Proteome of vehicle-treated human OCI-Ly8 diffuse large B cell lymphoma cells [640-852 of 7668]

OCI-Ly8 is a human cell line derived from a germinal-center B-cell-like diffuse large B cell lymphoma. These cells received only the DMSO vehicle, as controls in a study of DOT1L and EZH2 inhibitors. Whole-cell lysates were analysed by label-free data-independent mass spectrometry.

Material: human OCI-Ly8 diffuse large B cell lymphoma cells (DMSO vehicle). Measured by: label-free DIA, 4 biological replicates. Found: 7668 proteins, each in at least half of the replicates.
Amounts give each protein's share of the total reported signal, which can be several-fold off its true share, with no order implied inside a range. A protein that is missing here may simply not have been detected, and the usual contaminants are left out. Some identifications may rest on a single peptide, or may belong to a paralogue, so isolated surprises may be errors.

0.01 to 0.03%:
- AASDHPPT, L-aminoadipate-semialdehyde dehydrogenase-phosphopantetheinyl transferase
- ABCF2, ATP-binding cassette sub-family F member 2
- ABHD14B, Putative protein-lysine deacylase ABHD14B
- ACAA2, 3-ketoacyl-CoA thiolase, mitochondrial
- ACP1, Low molecular weight phosphotyrosine protein phosphatase
- ACTR1A/ACTR1B, Alpha-centractin
- AIMP2, Aminoacyl tRNA synthase complex-interacting multifunctional protein 2
- AK2, Adenylate kinase 2, mitochondrial
- AP2A1, AP-2 complex subunit alpha-1
- ARF4, ADP-ribosylation factor 4
- ARHGAP25, Rho GTPase-activating protein 25
- ARL8A/ARL8B, ADP-ribosylation factor-like protein 8A
- ASF1B/ASF1A, Histone chaperone ASF1B
- ASNS, Asparagine synthetase [glutamine-hydrolyzing]
- ATP2A2, Sarcoplasmic/endoplasmic reticulum calcium ATPase 2
- ATP5IF1, ATPase inhibitor, mitochondrial
- ATP5PD, ATP synthase peripheral stalk subunit d, mitochondrial
- B2M, Beta-2-microglobulin
- BSG, Basigin
- BTF3, Transcription factor BTF3
- BUB3, Mitotic checkpoint protein BUB3
- CAD, Multifunctional protein CAD
- CAPZA1/CAPZA2, F-actin-capping protein subunit alpha-1
- CCNDBP1, Cyclin-D1-binding protein 1
- CELF1, CUGBP Elav-like family member 1
- CHTOP, Chromatin target of PRMT1 protein
- CLNS1A, Methylosome subunit pICln
- CLTA, Clathrin light chain A
- COPG1, Coatomer subunit gamma-1
- COPS3, COP9 signalosome complex subunit 3
- COX5A, Cytochrome c oxidase subunit 5A, mitochondrial
- CPSF6, Cleavage and polyadenylation specificity factor subunit 6
- CSDE1, Cold shock domain-containing protein E1
- CSE1L, Exportin-2
- CSK, Tyrosine-protein kinase CSK
- CSNK2A1/CSNK2A3, Casein kinase II subunit alpha
- CTPS1, CTP synthase 1
- CYCS, Cytochrome c
- DAZAP1, DAZ-associated protein 1
- DCTPP1, dCTP pyrophosphatase 1
- DDOST, Dolichyl-diphosphooligosaccharide--protein glycosyltransferase 48 kDa subunit
- DDX18, ATP-dependent RNA helicase DDX18
- DDX6, Probable ATP-dependent RNA helicase DDX6
- DHCR7, 7-dehydrocholesterol reductase
- DHFR/DHFR2, Dihydrofolate reductase
- DHX15, ATP-dependent RNA helicase DHX15
- DLST, Dihydrolipoyllysine-residue succinyltransferase component of 2-oxoglutarate dehydrogenase complex, mitochondrial
- DNAJC19, Mitochondrial import inner membrane translocase subunit TIM14
- DNMT1, DNA (cytosine-5)-methyltransferase 1
- DPP3, Dipeptidyl peptidase 3
- DYNC1H1, Cytoplasmic dynein 1 heavy chain 1
- EDF1, Endothelial differentiation-related factor 1
- EIF3C/EIF3CL, Eukaryotic translation initiation factor 3 subunit C
- EIF4B, Eukaryotic translation initiation factor 4B
- EIF5B, Eukaryotic translation initiation factor 5B
- EPB41, Protein 4.1
- ERP44, Endoplasmic reticulum resident protein 44
- ETF1, Eukaryotic peptide chain release factor subunit 1
- EWSR1, RNA-binding protein EWS
- FARSB, Phenylalanine--tRNA ligase beta subunit
- GABARAPL2, Gamma-aminobutyric acid receptor-associated protein-like 2
- GLRX3, Glutaredoxin-3
- GLS, Glutaminase kidney isoform, mitochondrial
- GNAI2/GNAI3/GNAI1, Guanine nucleotide-binding protein G(i) subunit alpha-2
- GRB2, Growth factor receptor-bound protein 2
- GRPEL1, GrpE protein homolog 1, mitochondrial
- HADHB, Trifunctional enzyme subunit beta, mitochondrial
- HIBCH, 3-hydroxyisobutyryl-CoA hydrolase, mitochondrial
- HK1, Hexokinase-1
- HK2, Hexokinase-2
- HLA-DPA1, HLA class II histocompatibility antigen, DP alpha 1 chain
- HNRNPA0, Heterogeneous nuclear ribonucleoprotein A0
- HNRNPDL, Heterogeneous nuclear ribonucleoprotein D-like
- HNRNPH3, Heterogeneous nuclear ribonucleoprotein H3
- HNRNPUL1, Heterogeneous nuclear ribonucleoprotein U-like protein 1
- HSD17B10, 3-hydroxyacyl-CoA dehydrogenase type-2
- HSDL2, Hydroxysteroid dehydrogenase-like protein 2
- IARS1, Isoleucine--tRNA ligase, cytoplasmic
- IDH1, Isocitrate dehydrogenase [NADP] cytoplasmic
- IGF2BP3/IGF2BP1, Insulin-like growth factor 2 mRNA-binding protein 3
- IGF2R, Cation-independent mannose-6-phosphate receptor
- ILK, Scaffold protein ILK
- JPT1, Jupiter microtubule associated homolog 1
- LAMP2, Lysosome-associated membrane glycoprotein 2
- LAP3, Cytosol aminopeptidase
- LASP1, LIM and SH3 domain protein 1
- LSM14A, Protein LSM14 homolog A
- LSM6, U6 snRNA-associated Sm-like protein LSm6
- LSM8, U6 snRNA-associated Sm-like protein LSm8
- LTA4H, Leukotriene A-4 hydrolase
- MAD2L1, Mitotic spindle assembly checkpoint protein MAD2A
- MANF, Mesencephalic astrocyte-derived neurotrophic factor
- MAP4, Microtubule-associated protein 4
- ME2/ME3, NAD-dependent malic enzyme, mitochondrial
- MOB1B/MOB1A, MOB kinase activator 1B
- MS4A1, B-lymphocyte antigen CD20
- MSH2, DNA mismatch repair protein Msh2
- MTCH2, Mitochondrial carrier homolog 2
- MYCBP2, E3 ubiquitin-protein ligase MYCBP2
- MYDGF, Myeloid-derived growth factor
- MYL1/MYL3, Myosin light chain 1/3, skeletal muscle isoform
- NARS1, Asparagine--tRNA ligase, cytoplasmic
- NCBP1, Nuclear cap-binding protein subunit 1
- NDUFA10, NADH dehydrogenase [ubiquinone] 1 alpha subcomplex subunit 10, mitochondrial
- NFKB1, Nuclear factor NF-kappa-B p105 subunit
- NOP2, 28S rRNA (cytosine(4447)-C(5))-methyltransferase
- NSFL1C, NSFL1 cofactor p47
- NUMA1, Nuclear mitotic apparatus protein 1
- NUP58, Nucleoporin p58/p45
- NUP93, Nuclear pore complex protein Nup93
- NUP98, Nuclear pore complex protein Nup98-Nup96
- OTUB1, Ubiquitin thioesterase OTUB1
- PAK2/PAK1/PAK3, Serine/threonine-protein kinase PAK 2
- PCNP, PEST proteolytic signal-containing nuclear protein
- PDAP1, 28 kDa heat- and acid-stable phosphoprotein
- PDCD5, Programmed cell death protein 5
- PDCD6IP, Programmed cell death 6-interacting protein
- PGAM5, Serine/threonine-protein phosphatase PGAM5, mitochondrial
- PHF5A, PHD finger-like domain-containing protein 5A
- PIEZO1, Piezo-type mechanosensitive ion channel component 1
- PLEC, Plectin
- PLIN3, Perilipin-3
- PNN, Pinin
- PPM1G, Protein phosphatase 1G
- PRDX5, Peroxiredoxin-5, mitochondrial
- PRPS1/PRPS1L1, Ribose-phosphate pyrophosphokinase 1
- PSIP1, PC4 and SFRS1-interacting protein
- PSMB3, Proteasome subunit beta type-3
- PSMB8, Proteasome subunit beta type-8
- PSMB9, Proteasome subunit beta type-9
- PSMC2, 26S proteasome regulatory subunit 7
- PSMC3, 26S proteasome regulatory subunit 6A
- PSMC4, 26S proteasome regulatory subunit 6B
- PSMC5, 26S proteasome regulatory subunit 8
- PSMD1, 26S proteasome non-ATPase regulatory subunit 1
- PTGES3, Prostaglandin E synthase 3
- RAB14, Ras-related protein Rab-14
- RAB5C/RAB5A/RAB5B, Ras-related protein Rab-5C
- RABL6, Rab-like protein 6
- RAD23B, UV excision repair protein RAD23 homolog B
- RANGAP1, Ran GTPase-activating protein 1
- RARS1, Arginine--tRNA ligase, cytoplasmic
- RBBP7, Histone-binding protein RBBP7
- RBM17, Splicing factor 45
- RBM4B/RBM4, RNA-binding protein 4B
- RCC1, Regulator of chromosome condensation
- RHOG/CDC42/RAC2/…, Rho-related GTP-binding protein RhoG
- RNASEH2B, Ribonuclease H2 subunit B
- RNASEH2C, Ribonuclease H2 subunit C
- RPA2, Replication protein A 32 kDa subunit
- RPL37, Large ribosomal subunit protein eL37
- RPL38, Large ribosomal subunit protein eL38
- RPS12, Small ribosomal subunit protein eS12
- RRM2, Ribonucleoside-diphosphate reductase subunit M2
- RRP1, Ribosomal RNA processing protein 1 homolog A
- RTRAF, RNA transcription, translation and transport factor protein
- SAE1, SUMO-activating enzyme subunit 1
- SAMM50, Sorting and assembly machinery component 50 homolog
- SAR1A/SAR1B, Small COPII coat GTPase SAR1A
- SARNP, SAP domain-containing ribonucleoprotein
- SBDS, Ribosome maturation protein SBDS
- SEC61A1, Protein transport protein Sec61 subunit alpha isoform 1
- SELENOH, Selenoprotein H
- SEPTIN6, Septin-6
- SERPINB1, Leukocyte elastase inhibitor
- SF1, Splicing factor 1
- SF3A1, Splicing factor 3A subunit 1
- SF3A2, Splicing factor 3A subunit 2
- SF3A3, Splicing factor 3A subunit 3
- SF3B3, Splicing factor 3B subunit 3
- SKP1, S-phase kinase-associated protein 1
- SLC25A1, Tricarboxylate transport protein, mitochondrial
- SLC29A1, Equilibrative nucleoside transporter 1
- SLC7A5, Large neutral amino acids transporter small subunit 1
- SMARCA5, SWI/SNF-related matrix-associated actin-dependent regulator of chromatin subfamily A member 5
- SMARCC1/SMARCC2, SWI/SNF complex subunit SMARCC1
- SMC4, Structural maintenance of chromosomes protein 4
- SNRNP40, U5 small nuclear ribonucleoprotein 40 kDa protein
- SNRPA1, U2 small nuclear ribonucleoprotein A'
- SNU13, NHP2-like protein 1
- SPTAN1, Spectrin alpha chain, non-erythrocytic 1
- SRRM1, Serine/arginine repetitive matrix protein 1
- SRRM2, Serine/arginine repetitive matrix protein 2
- SRSF10, Serine/arginine-rich splicing factor 10
- SRSF9, Serine/arginine-rich splicing factor 9
- STRBP, Spermatid perinuclear RNA-binding protein
- SUB1, Activated RNA polymerase II transcriptional coactivator p15
- SUGT1, Protein SGT1 homolog
- SUMO1, Small ubiquitin-related modifier 1
- TBRG4, FAST kinase domain-containing protein 4
- TCEA1, Transcription elongation factor A protein 1
- THOP1, Thimet oligopeptidase
- TIMM44, Mitochondrial import inner membrane translocase subunit TIM44
- TMED10, Transmembrane emp24 domain-containing protein 10
- TMX1, Thioredoxin-related transmembrane protein 1
- TNPO1, Transportin-1
- TOMM34, Mitochondrial import receptor subunit TOM34
- TTC1, Tetratricopeptide repeat protein 1
- TXNL1, Thioredoxin-like protein 1
- TYMS, Thymidylate synthase
- UBAP2L, Ubiquitin-associated protein 2-like
- UBL5, Ubiquitin-like protein 5
- UGP2, UTP--glucose-1-phosphate uridylyltransferase
- UMPS, Uridine 5'-monophosphate synthase
- UQCRFS1/UQCRFS1P1, Cytochrome b-c1 complex subunit Rieske, mitochondrial
- UQCRQ, Cytochrome b-c1 complex subunit 8
- VAPA, Vesicle-associated membrane protein-associated protein A
- VARS1, Valine--tRNA ligase
- VPS35, Vacuolar protein sorting-associated protein 35
- WARS1, Tryptophan--tRNA ligase, cytoplasmic
- XPO5, Exportin-5
- YTHDC2, 3'-5' RNA helicase YTHDC2
- ZNF207, BUB3-interacting and GLEBS motif-containing protein ZNF207